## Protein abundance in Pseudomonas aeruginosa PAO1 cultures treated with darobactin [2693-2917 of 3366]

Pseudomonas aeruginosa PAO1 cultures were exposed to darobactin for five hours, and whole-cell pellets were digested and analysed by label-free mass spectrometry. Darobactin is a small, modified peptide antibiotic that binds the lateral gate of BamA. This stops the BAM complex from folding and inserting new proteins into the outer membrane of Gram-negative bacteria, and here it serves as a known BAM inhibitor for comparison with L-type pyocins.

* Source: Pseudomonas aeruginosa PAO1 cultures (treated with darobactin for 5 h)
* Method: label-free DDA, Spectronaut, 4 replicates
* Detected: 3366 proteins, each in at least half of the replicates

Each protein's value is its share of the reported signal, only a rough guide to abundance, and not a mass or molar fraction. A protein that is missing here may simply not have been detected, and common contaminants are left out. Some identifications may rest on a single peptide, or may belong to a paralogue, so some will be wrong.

rank	symbol	accession	name	abundance (ppm)	detected_in
2693	PA3416	Q9HYI9	Probable pyruvate dehydrogenase E1 component, beta chain	16	3/4
2694	PA0568	Q9I5W8	DUF6985 domain-containing protein	16	4/4
2695	PA0657	Q9I5R4	Uncharacterized AAA domain-containing protein ycf46	16	4/4
2696	algH	Q9RQ16	UPF0301 protein AlgH	16	4/4
2697	PA1960	Q9I2E4	CSD domain-containing protein	16	4/4
2698	PA3133	Q9HZ91	Probable transcriptional regulator	16	4/4
2699	PA1157	Q9I4I0	Probable two-component response regulator	16	3/4
2700	PA3012	Q9HZJ4	DUF1653 domain-containing protein	16	3/4
2701	PA3413	Q9HYJ2	YebG family protein	16	4/4
2702	PA2536	Q9I0U8	Probable phosphatidate cytidylyltransferase	16	4/4
2703	vgrG1c	Q9I0F3	Type VI secretion system spike protein VgrG1c	16	4/4
2704	hisE	Q9HUB6	Phosphoribosyl-ATP pyrophosphatase	16	4/4
2705	PA2592	Q9I0P5	Putrescine/agmatine-binding protein	16	4/4
2706	glnD	Q9Z9H0	Bifunctional uridylyltransferase/uridylyl-removing enzyme	16	4/4
2707	PA4340	Q9HW61	Lipid/polyisoprenoid-binding YceI-like domain-containing protein	16	4/4
2708	PA1892	Q9I2K5	N-acetyltransferase domain-containing protein	16	3/4
2709	PA3066	Q9HZE2	Isochorismatase-like domain-containing protein	16	4/4
2710	PA1123	Q9I4L2	PA1123-like domain-containing protein	16	2/4
2711	estX	Q9I2W8	EstX	16	4/4
2712	PA4925	Q9HUN9	Small-conductance mechanosensitive channel	16	4/4
2713	mtlZ	Q9I1D4	Fructokinase	16	4/4
2714	PA2021	Q9I293	DUF3203 family protein	16	4/4
2715	phzH	Q9I781	asparagine synthase (glutamine-hydrolyzing)	16	4/4
2716	PA0144	Q9I6Y8	Nucleoside 2-deoxyribosyltransferase	16	3/4
2717	PA0338	Q9I6F5	diguanylate cyclase	16	3/4
2718	aprE	Q03025	Alkaline protease secretion protein AprE	16	4/4
2719	PA4311	Q9HW90	Glycosyltransferase subfamily 4-like N-terminal domain-containing protein	16	4/4
2720	ohrR	Q9HZZ4	OhrR	16	4/4
2721	PA1295	Q9I449	YcgL domain-containing protein PA1295	16	4/4
2722	PA3698	Q9HXU2	Lipoprotein	16	3/4
2723	tauB	Q9HX79	Taurine import ATP-binding protein TauB	16	4/4
2724	PA0124	Q9I708	Type II toxin-antitoxin system RelE/ParE family toxin	16	4/4
2725	tusC	Q9I0N2	Protein TusC homolog	16	3/4
2726	PA0545	Q9I5Z1	FAD-binding FR-type domain-containing protein	16	3/4
2727	toxR	P09852	Exotoxin A regulatory protein	16	3/4
2728	PA5307	Q9HTP7	Dicarboxylate transport domain-containing protein	16	4/4
2729	str	Q9I2N7	Streptomycin 3''-phosphotransferase	16	4/4
2730	PA1486	Q9I3M6	S58 family peptidase	16	4/4
2731	braE	P21628	High-affinity branched-chain amino acid transport system permease protein BraE	16	4/4
2732	PA3067	Q9HZE1	Probable transcriptional regulator	16	4/4
2733	PA1611	Q9I3B1	histidine kinase	16	4/4
2734	PA2115	Q9I200	Probable transcriptional regulator	16	4/4
2735	glcF	Q9HTK5	Glycolate oxidase iron-sulfur subunit	15	4/4
2736	PA2261	Q9I1L2	Probable 2-ketogluconate kinase	15	4/4
2737	PA2251	Q9I1L8	XRE family transcriptional regulator	15	4/4
2738	wzt	G3XD58	ABC subunit of A-band LPS efflux transporter	15	4/4
2739	fpvR	Q9I192	FpvR	15	3/4
2740	PA4128	Q9HWQ3	HpcH/HpaI aldolase/citrate lyase domain-containing protein	15	3/4
2741	argP	Q9HW38	HTH-type transcriptional regulator ArgP	15	3/4
2742	PA1440	Q9I3Q7	YecA family protein	15	4/4
2743	pilS	P33639	Sensor protein kinase PilS	15	4/4
2744	PA2062	Q9I253	Probable pyridoxal-phosphate dependent enzyme	15	4/4
2745	PA1663	Q9I362	Probable transcriptional regulator	15	3/4
2746	PA2698	Q9I0E4	Probable hydrolase	15	4/4
2747	PA1234	Q9I4A4	Thioredoxin family protein	15	3/4
2748	PA0049	Q9I783	Uncharacterized protein PA0049	15	4/4
2749	miaA	Q9HUL9	tRNA dimethylallyltransferase	15	4/4
2750	PA1271	Q9I473	Probable tonB-dependent receptor	15	2/4
2751	cmoM	Q9HV18	tRNA 5-carboxymethoxyuridine methyltransferase	15	4/4
2752	PA1383	Q9I3W1	Uncharacterized protein	15	3/4
2753	wbpW	Q9HTB7	mannose-1-phosphate guanylyltransferase	15	4/4
2754	PA4870	Q9HUU3	Zinc finger DksA/TraR C4-type domain-containing protein	15	4/4
2755	aotQ	Q9I557	Arginine/ornithine transport protein AotQ	15	4/4
2756	arcD	P18275	Arginine/ornithine antiporter	15	3/4
2757	PA2583	Q9I0Q3	histidine kinase	15	4/4
2758	PA2747	Q9I096	DUF3509 domain-containing protein	15	3/4
2759	PA3069	Q9HZD9	Lipoprotein	15	4/4
2760	PA5498	Q9HT75	High-affinity zinc uptake system protein ZnuA	15	3/4
2761	mexD	Q9HVI9	Efflux pump membrane transporter	15	3/4
2762	PA2771	Q9I072	diguanylate cyclase	15	4/4
2763	bphP	Q9HWR3	Bacteriophytochrome	15	4/4
2764	pmrA	Q9HV32	Response regulator protein PmrA	15	4/4
2765	PA0225	Q9I6R3	Probable transcriptional regulator	15	4/4
2766	PA4145	Q9HWN6	Probable transcriptional regulator	15	4/4
2767	PA4955	Q9HUL0	HDOD domain-containing protein	15	4/4
2768	PA1755	Q9I2Y3	Glutaredoxin	15	4/4
2769	PA4889	Q9HUS4	Probable oxidoreductase	15	3/4
2770	PA3693	Q9HXU7	Macro domain-containing protein PA3693	15	4/4
2771	algD	P11759	GDP-mannose 6-dehydrogenase	15	2/4
2772	PA4781	Q9HV27	Cyclic di-GMP phosphodiesterase PA4781	15	4/4
2773	plpD	Q9HYQ6	Patatin-like protein, PlpD	15	4/4
2774	xdhA	Q9I3I9	Xanthine dehydrogenase	15	4/4
2775	PA2471	Q9I111	Fumarylacetoacetase-like C-terminal domain-containing protein	15	4/4
2776	PA4902	Q9HUR1	Probable transcriptional regulator	14	3/4
2777	PA0605	Q9I5T3	Probable permease of ABC transporter	14	4/4
2778	bauB	Q9I701	Beta-alanine degradation protein BauB	14	3/4
2779	rcpC	Q9HW95	RcpC	14	2/4
2780	narL	Q9HXD3	Two-component response regulator NarL	14	4/4
2781	PA2173	Q9I1U2	DUF2892 domain-containing protein	14	3/4
2782	PA4651	Q9HVE1	Probable pili assembly chaperone	14	3/4
2783	ampD	G3XCW9	1,6-anhydro-N-acetylmuramyl-L-alanine amidase AmpD	14	4/4
2784	bauR	Q9I6Z9	HTH-type transcriptional activator BauR	14	3/4
2785	PA4577	Q9HVK7	Uncharacterized protein	14	2/4
2786	dsbB2	P57701	Disulfide bond formation protein B 2	14	4/4
2787	pchP	Q9HTR2	Phosphorylcholine phosphatase	14	2/4
2788	PA4518	Q9HVQ4	VOC domain-containing protein	14	3/4
2789	PA3276	Q9HYW5	Uncharacterized protein	14	4/4
2790	PA1648	Q9I377	Probable oxidoreductase	14	3/4
2791	PA0620	G3XD71	Probable bacteriophage protein	14	3/4
2792	folK	Q9HV71	2-amino-4-hydroxy-6-hydroxymethyldihydropteridine pyrophosphokinase	14	3/4
2793	PA4062	Q9HWW6	Uncharacterized protein	14	3/4
2794	PA3124	Q9HZA0	Probable transcriptional regulator	14	4/4
2795	aguR	Q9I6J7	Transcriptional regulator AguR	14	4/4
2796	catA	Q9I0X5	catechol 1,2-dioxygenase	14	4/4
2797	kdpB	P57698	Potassium-transporting ATPase ATP-binding subunit	14	4/4
2798	sbcD	Q9HWB9	Nuclease SbcCD subunit D	14	4/4
2799	PA3969	Q9HX47	Metallo-beta-lactamase domain-containing protein	14	4/4
2800	PA3200	Q9HZ40	Polymerase/histidinol phosphatase N-terminal domain-containing protein	14	4/4
2801	PA4155	Q9HWM6	Luciferase-like domain-containing protein	14	3/4
2802	aat	Q9I0M1	Leucyl/phenylalanyl-tRNA--protein transferase	14	4/4
2803	PA3709	Q9HXT2	Probable major facilitator superfamily (MFS) transporter	14	2/4
2804	tag	Q9I7B6	DNA-3-methyladenine glycosidase I	14	4/4
2805	PA4164	Q9HWL7	Putative gamma-glutamylcyclotransferase	14	2/4
2806	PA0062	Q9I770	Lipoprotein	14	4/4
2807	corA	Q9HTT2	Magnesium/cobalt transport protein	14	4/4
2808	PA4140	Q9HWP1	FAD-binding PCMH-type domain-containing protein	14	4/4
2809	PA2527	Q9I0V6	Probable Resistance-Nodulation-Cell Division (RND) efflux transporter	14	4/4
2810	PA1451	Q9I3Q0	TPM domain-containing protein	14	4/4
2811	PA5020	Q9HUE9	Probable acyl-CoA dehydrogenase	14	4/4
2812	ptsH	Q9HVV2	Phosphocarrier protein HPr	14	4/4
2813	dauR	Q9HXE2	Transcriptional regulator DauR	14	4/4
2814	PA0461	Q9I657	Phospholipid/glycerol acyltransferase domain-containing protein	14	4/4
2815	PA5347	Q9HTL1	Helicase	13	4/4
2816	mexR	P52003	Multidrug resistance operon repressor	13	3/4
2817	PA4718	Q9HV80	SecDF P1 head subdomain domain-containing protein	13	4/4
2818	PA3271	Q9HYX0	histidine kinase	13	4/4
2819	ppiC1	Q9I2B3	Peptidyl-prolyl cis-trans isomerase C	13	4/4
2820	PA3056	Q9HZF2	HTH cro/C1-type domain-containing protein	13	4/4
2821	aprF	Q03027	Alkaline protease secretion protein AprF	13	3/4
2822	PA3077	Q9HZD1	Probable two-component response regulator	13	4/4
2823	moaE	Q9HX97	Molybdopterin synthase catalytic subunit	13	3/4
2824	PA2736	Q9I0A6	Uncharacterized protein	13	4/4
2825	PA0193	Q9I6U1	TauD/TfdA-like domain-containing protein	13	3/4
2826	gph1	Q9S586	Phosphoglycolate phosphatase 1	13	4/4
2827	bpt	Q9I0M0	Aspartate/glutamate leucyltransferase	13	3/4
2828	pntB	Q9I6T9	NAD(P) transhydrogenase subunit beta	13	4/4
2829	nhaP2	Q9HUE8	K(+)/H(+) antiporter NhaP2	13	4/4
2830	PA1728	Q9I309	Regulator of ribonuclease activity B domain-containing protein	13	3/4
2831	PA4620	Q9HVH1	2Fe-2S ferredoxin-type domain-containing protein	13	3/4
2832	PA2682	Q9I0F6	carboxymethylenebutenolidase	13	4/4
2833	PA4508	Q9HVR3	Probable transcriptional regulator	13	4/4
2834	PA1287	Q9I457	Glutathione peroxidase	13	4/4
2835	PA1808	Q9I2T6	Probable permease of ABC transporter	13	4/4
2836	PA4503	Q9HVR8	Probable permease of ABC transporter	13	3/4
2837	atsA	P51691	Arylsulfatase	13	3/4
2838	PA5437	Q9HTC9	Probable transcriptional regulator	13	4/4
2839	pfeS	Q04804	Sensor protein PfeS	13	4/4
2840	PA3632	Q9HXZ8	UPF0033 domain-containing protein	13	3/4
2841	rlmF	Q9HXG4	Ribosomal RNA large subunit methyltransferase F	13	3/4
2842	piuA	G3XCY8	Probable TonB-dependent siderophore receptor PiuA	13	4/4
2843	cysT	Q9I6K8	Sulfate transport system permease protein CysT	13	4/4
2844	PA4928	Q9HUN6	UPF0313 protein PA4928	13	3/4
2845	PA5137	Q9HU47	Solute-binding protein family 3/N-terminal domain-containing protein	13	2/4
2846	PA2834	Q9I009	Probable transcriptional regulator	13	4/4
2847	PA5471	Q9HT99	3'-phosphate/5'-hydroxy nucleic acid ligase	13	4/4
2848	PA0391	Q9I6A4	Dynamin N-terminal domain-containing protein	13	4/4
2849	PA3845	Q9HXG1	Probable transcriptional regulator	13	3/4
2850	PA4016	Q9HX11	Peptidase C13	13	4/4
2851	waaL	Q9HUG6	O-antigen ligase	13	4/4
2852	PA1240	Q9I498	Probable enoyl-CoA hydratase/isomerase	13	4/4
2853	fdx	Q51383	2Fe-2S ferredoxin	13	4/4
2854	PA2363	Q9I1B6	Type VI secretion system baseplate subunit TssK	13	3/4
2855	selB	Q9HV02	Selenocysteine-specific elongation factor	13	4/4
2856	PA4319	Q9HW82	Stage II sporulation protein M	12	4/4
2857	allA	Q9I3J9	Ureidoglycolate lyase	12	4/4
2858	pyoS5	Q9I4Y4	Pyocin S5	12	4/4
2859	PA5488	Q9HT83	Endonuclease/exonuclease/phosphatase domain-containing protein	12	4/4
2860	PA0367	Q9I6C7	Probable transcriptional regulator	12	4/4
2861	PA3599	Q9HY27	Probable transcriptional regulator	12	4/4
2862	PA0507	Q9I611	Probable acyl-CoA dehydrogenase	12	4/4
2863	PA4795	Q9HV13	Uncharacterized protein	12	3/4
2864	PA4906	Q9HUQ7	Probable transcriptional regulator	12	3/4
2865	PA3034	Q9HZH4	Probable transcriptional regulator	12	4/4
2866	PA1859	Q9I2N6	Probable transcriptional regulator	12	4/4
2867	PA0942	Q9I516	HTH-type transcriptional regulator MgrA	12	4/4
2868	PA1241	Q9I497	Probable transcriptional regulator	12	4/4
2869	PA0177	Q9I6V5	Probable purine-binding chemotaxis protein	12	4/4
2870	pqqB	Q9I2C3	Coenzyme PQQ synthesis protein B	12	3/4
2871	PA4396	Q9HW10	Probable two-component response regulator	12	4/4
2872	PA1688	G3XD03	Uncharacterized protein	12	4/4
2873	PA4993	Q9HUH2	Metal ABC transporter ATPase	12	3/4
2874	hscB	Q9HXJ1	Co-chaperone protein HscB homolog	12	4/4
2875	PA1112	Q9I4M3	Glucose/Sorbosone dehydrogenase domain-containing protein	12	3/4
2876	PA0863	Q9I578	Probable oxidoreductase	12	4/4
2877	PA1358	Q9I3Y6	PhnB-like domain-containing protein	12	3/4
2878	PA2591	Q9I0P6	Probable transcriptional regulator	12	3/4
2879	PA4788	Q9HV20	MaoC-like domain-containing protein	12	4/4
2880	PA4608	Q9HVI1	Cyclic diguanosine monophosphate-binding protein PA4608	12	3/4
2881	PA1260	Q9I484	Amino acid ABC transporter periplasmic binding protein	12	2/4
2882	PA3415	Q9HYJ0	Dihydrolipoamide acetyltransferase component of pyruvate dehydrogenase complex	12	4/4
2883	PA3711	Q9HXT0	Probable transcriptional regulator	12	3/4
2884	nadD	Q9HX21	Probable nicotinate-nucleotide adenylyltransferase	12	4/4
2885	PA5433	Q9HTD3	N-acetyltransferase domain-containing protein	12	4/4
2886	PA1327	Q9I417	Serine protease	12	3/4
2887	alkA	Q9I339	DNA-3-methyladenine glycosylase II	12	4/4
2888	ntrB	Q9HU60	Sensory histidine kinase/phosphatase NtrB	12	4/4
2889	PA1300	Q9I444	Probable sigma-70 factor, ECF subfamily	12	2/4
2890	gbcB	Q9HTF3	Glycine betaine monooxygenase reductase subunit	12	3/4
2891	PA0598	G3XCX9	J domain-containing protein	12	3/4
2892	PA4012	Q9HX15	Lon N-terminal domain-containing protein	12	4/4
2893	cpg2	Q9I056	Carboxypeptidase G2	12	3/4
2894	PA0784	Q9I5F4	Probable transcriptional regulator	12	4/4
2895	PA1730	Q9I307	Circularly permuted ATP-grasp type 2 domain-containing protein	12	3/4
2896	soxG	Q9HTE5	Sarcosine oxidase gamma subunit	12	3/4
2897	plsX	Q9HZN5	Phosphate acyltransferase	12	4/4
2898	PA5228	Q9HTW2	5-formyltetrahydrofolate cyclo-ligase	12	4/4
2899	PA5150	Q9HU34	Probable short-chain dehydrogenase	12	4/4
2900	PA4030	Q9HWZ7	Zinc-dependent peptidase	12	4/4
2901	gluQ	Q9HV75	Glutamyl-Q tRNA(Asp) synthetase	12	4/4
2902	PA4488	Q9HVT3	DUF2300 domain-containing protein	12	4/4
2903	PA3071	Q9HZD7	DUF58 domain-containing protein	12	4/4
2904	sigX	Q9I2W5	ECF sigma factor SigX	12	4/4
2905	ada	Q9I1Z7	O6-methylguanine-DNA methyltransferase	12	4/4
2906	PA2721	Q9I0C1	PhnB-like domain-containing protein	12	3/4
2907	PA1819	Q9I2S6	Arginine/agmatine antiporter	12	4/4
2908	PA2753	Q9I090	Acetyl-CoA carboxylase alpha subunit	12	2/4
2909	PA4375	Q9HW27	Probable Resistance-Nodulation-Cell Division (RND) efflux transporter	12	4/4
2910	PA2430	Q9I152	RND efflux pump membrane fusion protein barrel-sandwich domain-containing protein	11	4/4
2911	lasA	P14789	Protease LasA	11	4/4
2912	phaC2	G3XCZ9	Poly(3-hydroxyalkanoic acid) synthase 2	11	4/4
2913	tse6	Q9I739	NAD(P)(+) glycohydrolase toxin Tse6	11	4/4
2914	dctB	Q9HU20	C4-dicarboxylate transport sensor protein DctB	11	4/4
2915	PA1040	Q9I4T4	Class I SAM-dependent methyltransferase	11	4/4
2916	PA2541	Q9I0U3	Probable CDP-alcohol phosphatidyltransferase	11	4/4
2917	PA2958	Q9HZP0	Aminotransferase class V domain-containing protein	11	4/4